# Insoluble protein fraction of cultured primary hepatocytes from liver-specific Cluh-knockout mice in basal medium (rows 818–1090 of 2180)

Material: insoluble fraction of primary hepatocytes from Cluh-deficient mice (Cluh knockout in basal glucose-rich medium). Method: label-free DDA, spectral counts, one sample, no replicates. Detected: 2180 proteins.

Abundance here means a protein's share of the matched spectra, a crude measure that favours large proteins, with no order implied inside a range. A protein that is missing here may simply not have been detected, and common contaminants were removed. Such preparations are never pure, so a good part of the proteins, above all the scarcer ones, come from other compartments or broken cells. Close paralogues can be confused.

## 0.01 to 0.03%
* A1cf (APOBEC1 complementation factor) [usual location: nucleus and endoplasmic reticulum]
* Abcc4 (ATP-binding cassette sub-family C member 4) [usual location: basolateral cell membrane and apical cell membrane]
* Acot8 (Acyl-coenzyme A thioesterase 8) [usual location: peroxisome]
* Acsf3 (Malonate--CoA ligase ACSF3, mitochondrial) [usual location: mitochondrion]
* Acsm3 (Acyl-coenzyme A synthetase ACSM3, mitochondrial) [usual location: mitochondrion]
* Acss2 (Acetyl-coenzyme A synthetase, cytoplasmic) [usual location: cytoplasm and cytosol]
* Actr2 (Actin-related protein 2) [usual location: cytoplasm and cytoskeleton]
* Actr3 (Actin-related protein 3) [usual location: cytoplasm and cytoskeleton]
* Agmat (Guanidino acid hydrolase, mitochondrial) [usual location: mitochondrion]
* Agpat2 (1-acyl-sn-glycerol-3-phosphate acyltransferase beta) [usual location: endoplasmic reticulum]
* Alas1 (5-aminolevulinate synthase, non-specific, mitochondrial) [usual location: mitochondrion]
* Aldh8a1 (2-aminomuconic semialdehyde dehydrogenase) [usual location: cytoplasm]
* Aldoa (Fructose-bisphosphate aldolase A) [usual location: cytoplasm and myofibril]
* Ambp (Protein AMBP) [usual location: secreted and endoplasmic reticulum]
* Amt (Aminomethyltransferase, mitochondrial) [usual location: mitochondrion]
* Anxa11 (Annexin A11) [usual location: cytoplasm and melanosome]
* Aox3 (Aldehyde oxidase 3) [usual location: cytoplasm]
* Ap2a2 (AP-2 complex subunit alpha-2) [usual location: cell membrane and membrane]
* Ap2b1 (AP-2 complex subunit beta) [usual location: cell membrane and membrane]
* Arcn1 (Coatomer subunit delta) [usual location: cytoplasm and Golgi]
* Arl6ip5 (PRA1 family protein 3) [usual location: endoplasmic reticulum and cell membrane]
* Arpc2 (Actin-related protein 2/3 complex subunit 2) [usual location: cytoplasm and cytoskeleton]
* Atp5if1 (ATPase inhibitor, mitochondrial) [usual location: mitochondrion]
* Atp5mf (ATP synthase F(0) complex subunit f, mitochondrial) [usual location: mitochondrion]
* Atp6v1b2 (V-type proton ATPase subunit B, brain isoform) [usual location: apical cell membrane and melanosome]
* Bche (Cholinesterase) [usual location: secreted]
* Blvrb (Flavin reductase (NADPH)) [usual location: cytoplasm]
* Bpnt1 (3'(2'),5'-bisphosphate nucleotidase 1)
* Bsg (Basigin) [usual location: cell membrane and photoreceptor inner segment]
* C2cd2 (C2 domain-containing protein 2) [usual location: membrane]
* Cd14 (Monocyte differentiation antigen CD14) [usual location: cell membrane and secreted]
* Ces2c (Acylcarnitine hydrolase) [usual location: microsome and endoplasmic reticulum]
* Ces3b (Carboxylesterase 3B) [usual location: endoplasmic reticulum]
* Cfb (Complement factor B) [usual location: secreted and cell surface]
* Cgn (Cingulin) [usual location: cell junction and tight junction]
* Chp1 (Calcineurin B homologous protein 1) [usual location: nucleus and cytoplasm]
* Clpx (ATP-dependent clpX-like chaperone, mitochondrial) [usual location: mitochondrion]
* Cltb (Clathrin light chain B) [usual location: cytoplasmic vesicle membrane and membrane]
* Cmbl (Carboxymethylenebutenolidase homolog) [usual location: cytoplasm and cytosol]
* Cmpk1 (UMP-CMP kinase) [usual location: nucleus and cytoplasm]
* Coasy (Bifunctional coenzyme A synthase) [usual location: cytoplasm and mitochondrion]
* Colgalt1 (Procollagen galactosyltransferase 1) [usual location: endoplasmic reticulum]
* Copb1 (Coatomer subunit beta) [usual location: cytoplasm and Golgi]
* Coq7 (NADPH-dependent 3-demethoxyubiquinone 3-hydroxylase, mitochondrial) [usual location: mitochondrion]
* Coq9 (Ubiquinone biosynthesis protein COQ9, mitochondrial) [usual location: mitochondrion]
* Cox6c (Cytochrome c oxidase subunit 6C) [usual location: mitochondrion]
* Cpne1 (Copine-1) [usual location: nucleus and cytoplasm]
* Cpne3 (Copine-3) [usual location: nucleus and cytoplasm]
* Crat (Carnitine O-acetyltransferase) [usual location: endoplasmic reticulum and peroxisome]
* Creg1 (Protein CREG1) [usual location: secreted]
* Cryz (Quinone oxidoreductase) [usual location: cytoplasm]
* Csad (Cysteine sulfinic acid decarboxylase)
* Ctsh (Pro-cathepsin H) [usual location: lysosome]
* Ctsz (Cathepsin Z) [usual location: lysosome]
* Cyp2a4 (Cytochrome P450 2A4) [usual location: endoplasmic reticulum and microsome membrane]
* Cyp2d9 (Cytochrome P450 2D9) [usual location: endoplasmic reticulum and microsome membrane]
* Cyp4v2 (Cytochrome P450 4V2) [usual location: endoplasmic reticulum]
* Cyp51a1 (Lanosterol 14-alpha demethylase) [usual location: endoplasmic reticulum and microsome membrane]
* Dars1 (Aspartate--tRNA ligase, cytoplasmic) [usual location: cytoplasm]
* Ddx1 (ATP-dependent RNA helicase DDX1) [usual location: nucleus and cytoplasm]
* Ddx3x (ATP-dependent RNA helicase DDX3X) [usual location: cell membrane and nucleus]
* Dhcr24 (Delta(24)-sterol reductase) [usual location: endoplasmic reticulum and Golgi]
* Dhrs7 (Dehydrogenase/reductase SDR family member 7) [usual location: endoplasmic reticulum]
* Dhrs7b (Dehydrogenase/reductase SDR family member 7B) [usual location: endoplasmic reticulum]
* Dlg1 (Disks large homolog 1) [usual location: cell membrane and basolateral cell membrane]
* Dnaja1 (DnaJ homolog subfamily A member 1) [usual location: membrane and cytoplasm]
* Dnaja2 (DnaJ homolog subfamily A member 2) [usual location: membrane]
* Dnajb11 (DnaJ homolog subfamily B member 11) [usual location: endoplasmic reticulum]
* Dnajc19 (Mitochondrial import inner membrane translocase subunit TIM14) [usual location: mitochondrion]
* Eif2s1 (Eukaryotic translation initiation factor 2 subunit 1) [usual location: cytoplasm and stress granule]
* Eif3i (Eukaryotic translation initiation factor 3 subunit I) [usual location: cytoplasm]
* Eif3l (Eukaryotic translation initiation factor 3 subunit L) [usual location: cytoplasm]
* Eif5a (Eukaryotic translation initiation factor 5A-1) [usual location: cytoplasm and nucleus]
* Elavl1 (ELAV-like protein 1) [usual location: cytoplasm and nucleus]
* Erp29 (Endoplasmic reticulum resident protein 29) [usual location: endoplasmic reticulum and melanosome]
* FAM120A (Constitutive coactivator of PPAR-gamma-like protein 1) [usual location: cytoplasm and cell membrane]
* Farsb (Phenylalanine--tRNA ligase beta subunit) [usual location: cytoplasm]
* Fbl (rRNA 2'-O-methyltransferase fibrillarin) [usual location: nucleus and nucleolus]
* Fdxr (NADPH:adrenodoxin oxidoreductase, mitochondrial) [usual location: mitochondrion]
* Fga (Fibrinogen alpha chain) [usual location: secreted]
* Fgg (Fibrinogen gamma chain) [usual location: secreted]
* Fis1 (Mitochondrial fission 1 protein) [usual location: mitochondrion and peroxisome]
* Fkbp8 (Peptidyl-prolyl cis-trans isomerase FKBP8) [usual location: mitochondrion]
* G3bp2 (Ras GTPase-activating protein-binding protein 2) [usual location: cytoplasm and stress granule]
* Galm (Galactose mutarotase) [usual location: cytoplasm]
* Gcc2 (GRIP and coiled-coil domain-containing protein 2) [usual location: cytoplasm and Golgi]
* Gclc (Glutamate--cysteine ligase catalytic subunit)
* Ggcx (Vitamin K-dependent gamma-carboxylase) [usual location: endoplasmic reticulum]
* Glg1 (Golgi apparatus protein 1) [usual location: cell membrane and Golgi]
* Glo1 (Lactoylglutathione lyase)
* Glrx5 (Glutaredoxin-related protein 5, mitochondrial) [usual location: mitochondrion]
* Glul (Glutamine synthetase) [usual location: cytoplasm and cytosol]
* Gna11 (Guanine nucleotide-binding protein subunit alpha-11) [usual location: cell membrane and cytoplasm]
* Gnb2 (Guanine nucleotide-binding protein G(I)/G(S)/G(T) subunit beta-2) [usual location: cytoplasm and perinuclear region]
* Golga5 (Golgin subfamily A member 5) [usual location: Golgi]
* Golim4 (Golgi integral membrane protein 4) [usual location: Golgi and endosome membrane]
* Gpt (Alanine aminotransferase 1) [usual location: cytoplasm]
* Grhpr (Glyoxylate reductase/hydroxypyruvate reductase)
* Gsto1 (Glutathione S-transferase omega-1) [usual location: cytoplasm and cytosol]
* Gstt1 (Glutathione S-transferase theta-1) [usual location: cytoplasm and nucleus]
* H2-Q7 (H-2 class I histocompatibility antigen, Q7 alpha chain) [usual location: membrane]
* H2bc4 (Histone H2B type 1-C/E/G) [usual location: nucleus and chromosome]
* Hao1 (2-Hydroxyacid oxidase 1) [usual location: peroxisome]
* Hdgf (Hepatoma-derived growth factor) [usual location: nucleus and cytoplasm]
* Hdhd3 (Haloacid dehalogenase-like hydrolase domain-containing protein 3)
* Hnrnpf (Heterogeneous nuclear ribonucleoprotein F) [usual location: nucleus and nucleoplasm]
* Hp1bp3 (Heterochromatin protein 1-binding protein 3) [usual location: nucleus and chromosome]
* Iars1 (Isoleucine--tRNA ligase, cytoplasmic) [usual location: cytoplasm and cytosol]
* Ifit1 (Antiviral innate immune response effector IFIT1) [usual location: cytoplasm]
* Ilf3 (Interleukin enhancer-binding factor 3) [usual location: nucleus and nucleolus]
* Ilvbl (2-hydroxyacyl-CoA lyase 2) [usual location: endoplasmic reticulum]
* Inmt (Indolethylamine N-methyltransferase) [usual location: cytoplasm]
* Itga5 (Integrin alpha-5) [usual location: cell membrane and cell junction]
* Kars1 (Lysine--tRNA ligase) [usual location: cytoplasm and cytosol]
* Khdrbs1 (KH domain-containing, RNA-binding, signal transduction-associated protein 1) [usual location: nucleus and cytoplasm]
* Kng1 (Kininogen-1) [usual location: secreted and extracellular space]
* Kpnb1 (Importin subunit beta-1) [usual location: cytoplasm and nucleus]
* L2hgdh (L-2-hydroxyglutarate dehydrogenase, mitochondrial) [usual location: mitochondrion]
* Lmnb2 (Lamin-B2) [usual location: nucleus]
* Lrp1 (Prolow-density lipoprotein receptor-related protein 1) [usual location: cell membrane and membrane]
* Lypla1 (Acyl-protein thioesterase 1) [usual location: cytoplasm and cell membrane]
* Lyplal1 (Lysophospholipase-like protein 1) [usual location: cytoplasm and cytosol]
* Mcfd2 (Multiple coagulation factor deficiency protein 2 homolog) [usual location: endoplasmic reticulum and Golgi]
* Mesd (LRP chaperone MESD) [usual location: endoplasmic reticulum]
* Mocs1 (Molybdenum cofactor biosynthesis protein 1)
* Mrpl11 (Large ribosomal subunit protein uL11m) [usual location: mitochondrion]
* Mrpl24 (Large ribosomal subunit protein uL24m) [usual location: mitochondrion]
* Mrpl28 (Large ribosomal subunit protein bL28m) [usual location: mitochondrion]
* Mrpl3 (Large ribosomal subunit protein uL3m) [usual location: mitochondrion]
* Mrpl41 (Large ribosomal subunit protein mL41) [usual location: mitochondrion]
* Mrpl45 (Large ribosomal subunit protein mL45) [usual location: mitochondrion]
* Mrps15 (Small ribosomal subunit protein uS15m) [usual location: mitochondrion]
* Mrps35 (Small ribosomal subunit protein mS35) [usual location: mitochondrion]
* Mrps5 (Small ribosomal subunit protein uS5m) [usual location: mitochondrion]
* Mrps7 (Small ribosomal subunit protein uS7m) [usual location: mitochondrion]
* Mthfd1l (Monofunctional C1-tetrahydrofolate synthase, mitochondrial) [usual location: mitochondrion]
* Mtif2 (Translation initiation factor IF-2, mitochondrial) [usual location: mitochondrion]
* Mup3 (Major urinary protein 3) [usual location: secreted]
* Mydgf (Myeloid-derived growth factor) [usual location: secreted and endoplasmic reticulum]
* Myl6 (Myosin light polypeptide 6)
* Myo1b (Unconventional myosin-Ib)
* Naca (Nascent polypeptide-associated complex subunit alpha) [usual location: cytoplasm and nucleus]
* Ncstn (Nicastrin) [usual location: membrane and cytoplasmic vesicle membrane]
* Ndufa12 (NADH dehydrogenase [ubiquinone] 1 alpha subcomplex subunit 12) [usual location: mitochondrion]
* Ndufaf4 (NADH dehydrogenase [ubiquinone] 1 alpha subcomplex assembly factor 4) [usual location: mitochondrion and membrane]
* Ndufb7 (NADH dehydrogenase [ubiquinone] 1 beta subcomplex subunit 7) [usual location: mitochondrion]
* Ndufs5 (NADH dehydrogenase [ubiquinone] iron-sulfur protein 5) [usual location: mitochondrion]
* Ndufs6 (NADH dehydrogenase [ubiquinone] iron-sulfur protein 6, mitochondrial) [usual location: mitochondrion]
* Ndufv2 (NADH dehydrogenase [ubiquinone] flavoprotein 2, mitochondrial) [usual location: mitochondrion]
* Ndufv3 (NADH dehydrogenase [ubiquinone] flavoprotein 3, mitochondrial) [usual location: mitochondrion]
* Nfs1 (Cysteine desulfurase) [usual location: mitochondrion]
* Nfu1 (NFU1 iron-sulfur cluster scaffold homolog, mitochondrial) [usual location: mitochondrion and cytoplasm]
* Nherf1 (Na(+)/H(+) exchange regulatory cofactor NHE-RF1) [usual location: cytoplasm and apical cell membrane]
* Nln (Neurolysin, mitochondrial) [usual location: mitochondrion and cytoplasm]
* Nop56 (Nucleolar protein 56) [usual location: nucleus and nucleolus]
* Nop58 (Nucleolar protein 58) [usual location: nucleus and nucleolus]
* Nt5c3a (Cytosolic 5'-nucleotidase 3A) [usual location: cytoplasm]
* Nudt19 (Acyl-coenzyme A diphosphatase NUDT19) [usual location: peroxisome]
* Nudt7 (Peroxisomal coenzyme A diphosphatase NUDT7) [usual location: peroxisome]
* Nup62 (Nuclear pore glycoprotein p62) [usual location: nucleus and nuclear pore complex]
* Oas1a (2'-5'-oligoadenylate synthase 1A) [usual location: cytoplasm and mitochondrion]
* Oasl1 (2'-5'-oligoadenylate synthase-like protein 1) [usual location: nucleus and nucleolus]
* Orm2 (Alpha-1-acid glycoprotein 2) [usual location: secreted]
* Pabpc4 (Polyadenylate-binding protein)
* Pafah2 (Platelet-activating factor acetylhydrolase 2, cytoplasmic) [usual location: cytoplasm and membrane]
* Papss2 (Bifunctional 3'-phosphoadenosine 5'-phosphosulfate synthase 2)
* Pcbd2 (Pterin-4-alpha-carbinolamine dehydratase 2)
* Pdcd6 (Programmed cell death protein 6) [usual location: endoplasmic reticulum and cytoplasmic vesicle]
* Pebp1 (Phosphatidylethanolamine-binding protein 1) [usual location: cytoplasm]
* Pex3 (Peroxisomal biogenesis factor 3) [usual location: peroxisome]
* Plg (Plasminogen) [usual location: secreted]
* Plpbp (Pyridoxal phosphate homeostasis protein)
* Plxnb2 (Plexin-B2) [usual location: cell membrane]
* Pnp (Purine nucleoside phosphorylase) [usual location: cytoplasm]
* Pnpo (Pyridoxine-5'-phosphate oxidase)
* Ppp2r1a (Serine/threonine-protein phosphatase 2A 65 kDa regulatory subunit A alpha isoform) [usual location: cytoplasm and nucleus]
* Prpf19 (Pre-mRNA-processing factor 19) [usual location: nucleus and nucleoplasm]
* Psma2 (Proteasome subunit alpha type-2) [usual location: cytoplasm and nucleus]
* Psma3 (Proteasome subunit alpha type-3) [usual location: cytoplasm and nucleus]
* Psma4 (Proteasome subunit alpha type-4) [usual location: cytoplasm and nucleus]
* Psma5 (Proteasome subunit alpha type-5) [usual location: cytoplasm and nucleus]
* Psma7 (Proteasome subunit alpha type-7) [usual location: cytoplasm and nucleus]
* Psmb4 (Proteasome subunit beta type-4) [usual location: cytoplasm and nucleus]
* Psmc4 (26S proteasome regulatory subunit 6B) [usual location: cytoplasm and nucleus]
* Psmc5 (26S proteasome regulatory subunit 8) [usual location: cytoplasm and nucleus]
* Psmd3 (26S proteasome non-ATPase regulatory subunit 3)
* Psmd7 (26S proteasome non-ATPase regulatory subunit 7)
* Ptges2 (Prostaglandin E synthase 2) [usual location: Golgi and nucleus]
* Ptgr3 (Prostaglandin reductase-3) [usual location: peroxisome]
* Ptrh2 (Peptidyl-tRNA hydrolase 2, mitochondrial) [usual location: mitochondrion]
* Pura (Transcriptional activator protein Pur-alpha) [usual location: nucleus]
* Rab10 (Ras-related protein Rab-10) [usual location: cytoplasmic vesicle membrane and Golgi]
* Rab14 (Ras-related protein Rab-14) [usual location: recycling endosome and early endosome membrane]
* Rab18 (Ras-related protein Rab-18) [usual location: endoplasmic reticulum and Golgi]
* Rab1b (Ras-related protein Rab-1B) [usual location: cytoplasm and membrane]
* Rangap1 (Ran GTPase-activating protein 1) [usual location: cytoplasm and nucleus]
* Rars1 (Arginine--tRNA ligase, cytoplasmic) [usual location: cytoplasm and cytosol]
* Rbbp7 (Histone-binding protein RBBP7) [usual location: nucleus]
* Rbp4 (Retinol-binding protein 4) [usual location: secreted]
* Reep6 (Receptor expression-enhancing protein 6) [usual location: endoplasmic reticulum and cytoplasmic vesicle]
* Rhot2 (Mitochondrial Rho GTPase 2) [usual location: mitochondrion]
* Rpl18a (Large ribosomal subunit protein eL20) [usual location: cytoplasm]
* Rpl21 (Large ribosomal subunit protein eL21) [usual location: cytoplasm and cytosol]
* Rpl22 (Large ribosomal subunit protein eL22) [usual location: cytoplasm]
* Rpl28 (Large ribosomal subunit protein eL28) [usual location: cytoplasm]
* Rpl30 (Large ribosomal subunit protein eL30) [usual location: cytoplasm]
* Rpl32 (Large ribosomal subunit protein eL32) [usual location: cytoplasm]
* Rpl37a (Large ribosomal subunit protein eL43) [usual location: cytoplasm]
* Rpl38 (Large ribosomal subunit protein eL38) [usual location: cytoplasm]
* Rps11 (Small ribosomal subunit protein uS17) [usual location: cytoplasm and nucleus]
* Rps14 (Small ribosomal subunit protein uS11) [usual location: cytoplasm and nucleus]
* Rps27l (Small ribosomal subunit protein eS27-like)
* Rps28 (Small ribosomal subunit protein eS28) [usual location: cytoplasm and cytosol]
* Rsad2 (S-adenosylmethionine-dependent nucleotide dehydratase RSAD2) [usual location: endoplasmic reticulum and Golgi]
* Rtcb (RNA-splicing ligase RtcB homolog) [usual location: nucleus and cytoplasm]
* Ruvbl2 (RuvB-like 2) [usual location: nucleus and nucleoplasm]
* Scarb2 (Lysosome membrane protein 2) [usual location: lysosome]
* Scd1 (Acyl-CoA desaturase 1) [usual location: endoplasmic reticulum and microsome membrane]
* Scfd1 (Sec1 family domain-containing protein 1) [usual location: cytoplasm and endoplasmic reticulum]
* Scpep1 (Retinoid-inducible serine carboxypeptidase) [usual location: secreted]
* Sdf2l1 (Stromal cell-derived factor 2-like protein 1) [usual location: endoplasmic reticulum]
* Sds (L-serine dehydratase/L-threonine deaminase) [usual location: cytoplasm]
* Sec14l4 (SEC14-like protein 4)
* Sec22b (Vesicle-trafficking protein SEC22b) [usual location: endoplasmic reticulum and Golgi]
* Sec61g (Protein transport protein Sec61 subunit gamma) [usual location: endoplasmic reticulum]
* Sel1l (Protein sel-1 homolog 1) [usual location: endoplasmic reticulum]
* Serpina1a (Alpha-1-antitrypsin 1-1) [usual location: secreted]
* Slc25a21 (Mitochondrial 2-oxodicarboxylate carrier) [usual location: mitochondrion]
* Slc25a42 (Mitochondrial coenzyme A transporter SLC25A42) [usual location: mitochondrion]
* Snrnp200 (U5 small nuclear ribonucleoprotein 200 kDa helicase) [usual location: nucleus]
* Soat2 (Sterol O-acyltransferase 2) [usual location: endoplasmic reticulum]
* Spr (Sepiapterin reductase) [usual location: cytoplasm]
* Sptbn2 (Spectrin beta chain)
* Srp72 (Signal recognition particle subunit SRP72)
* Srrt (Serrate RNA effector molecule homolog) [usual location: nucleus and nucleoplasm]
* Ssbp1 (Single-stranded DNA-binding protein, mitochondrial) [usual location: mitochondrion]
* Ssr1 (Translocon-associated protein subunit alpha) [usual location: endoplasmic reticulum]
* Stbd1 (Starch-binding domain-containing protein 1) [usual location: preautophagosomal structure membrane and endoplasmic reticulum]
* Stt3b (Dolichyl-diphosphooligosaccharide--protein glycosyltransferase subunit STT3B) [usual location: endoplasmic reticulum]
* Sult1d1 (Sulfotransferase 1 family member D1) [usual location: cytoplasm]
* Taco1 (Translational activator of cytochrome c oxidase 1) [usual location: mitochondrion]
* Tapbp (Tapasin) [usual location: endoplasmic reticulum]
* Tbrg4 (FAST kinase domain-containing protein 4) [usual location: mitochondrion]
* Tcerg1 (Transcription elongation regulator 1) [usual location: nucleus]
* Tcp1 (T-complex protein 1 subunit alpha) [usual location: cytoplasm and cytosol]
* Tecr (Very-long-chain enoyl-CoA reductase) [usual location: endoplasmic reticulum]
* Tex2 (Testis-expressed protein 2) [usual location: endoplasmic reticulum and nucleus]
* Tgm2 (Protein-glutamine gamma-glutamyltransferase 2) [usual location: cytoplasm and cytosol]
* Tgoln1 (Trans-Golgi network integral membrane protein 1) [usual location: cell membrane and Golgi]
* Timm9 (Mitochondrial import inner membrane translocase subunit Tim9) [usual location: mitochondrion]
* Tln1 (Talin-1) [usual location: cell projection and ruffle membrane]
* Tm9sf3 (Transmembrane 9 superfamily member 3) [usual location: membrane]
* Tm9sf4 (Transmembrane 9 superfamily member 4) [usual location: membrane and Golgi]
* Tmed2 (Transmembrane emp24 domain-containing protein 2) [usual location: cytoplasmic vesicle membrane and cytoplasmic vesicle]
* Tmed4 (Transmembrane emp24 domain-containing protein 4) [usual location: endoplasmic reticulum]
* Tmed9 (Transmembrane emp24 domain-containing protein 9) [usual location: endoplasmic reticulum and Golgi]
* Tmem30a (Cell cycle control protein 50A) [usual location: membrane and cell membrane]
* Tmem43 (Transmembrane protein 43) [usual location: endoplasmic reticulum and nucleus]
* Tmt1a (UbiE1)
* Top2b (DNA topoisomerase 2-beta) [usual location: nucleus and nucleolus]
* Tor1b (Torsin-1B) [usual location: endoplasmic reticulum and nucleus]
* Trim28 (Transcription intermediary factor 1-beta) [usual location: nucleus]
* Txndc12 (Thioredoxin domain-containing protein 12) [usual location: endoplasmic reticulum]
* Tyw1 (S-adenosyl-L-methionine-dependent tRNA 4-demethylwyosine synthase TYW1)
* Ufsp2 (Ufm1-specific protease 2) [usual location: endoplasmic reticulum and cytoplasm]
* Ugt2b35 (UDP-glucuronosyltransferase)
* Upf1 (Regulator of nonsense transcripts 1) [usual location: cytoplasm and p-body]
* Uqcrh (Cytochrome b-c1 complex subunit 6, mitochondrial) [usual location: mitochondrion]
* Uso1 (General vesicular transport factor p115) [usual location: cytoplasm and cytosol]
* Vars1 (Valine--tRNA ligase)
* Vim (Vimentin) [usual location: cytoplasm and cytoskeleton]
* Xdh (Xanthine dehydrogenase/oxidase) [usual location: cytoplasm and peroxisome]
* Yars2 (Tyrosine--tRNA ligase, mitochondrial) [usual location: mitochondrion]